== LDLR (Low-density lipoprotein receptor) in Cricetulus griseus [P35950] ==

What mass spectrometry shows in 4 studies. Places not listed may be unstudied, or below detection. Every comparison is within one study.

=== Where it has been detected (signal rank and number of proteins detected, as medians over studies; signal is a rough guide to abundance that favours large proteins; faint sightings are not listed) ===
- CHO-K1GS cells	rank 270 of 4700 (1 study)
- CHO-K1 cells	rank 2100 of 5000 (2 studies, 660 to 3600)

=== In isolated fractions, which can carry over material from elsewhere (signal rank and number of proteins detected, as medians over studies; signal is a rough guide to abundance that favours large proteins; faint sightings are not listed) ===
- CHO cells, subcellular fractions pooled	rank 220 of 4600 (1 study)

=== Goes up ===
- concentrated feed (hyperosmolality) vs control medium addition, day 6, in CHO DP-12 cells in fed-batch suspension culture, day 6: 2.5x (n=4)
- concentrated feed (hyperosmolality) vs control medium addition, day 8, in CHO DP-12 cells in fed-batch suspension culture, day 8: 2x (n=4)